Title: NCU04116 (DUF618 domain-containing protein) in Neurospora crassa

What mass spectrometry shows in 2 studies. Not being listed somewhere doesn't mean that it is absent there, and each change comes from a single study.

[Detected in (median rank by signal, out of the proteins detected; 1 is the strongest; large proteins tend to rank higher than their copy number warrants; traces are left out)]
- conidia | #950 of 3600 (1 study)
- mycelium | #2400 of 3600 (1 study)
- cultured cells | #2400 of 3600 (1 study)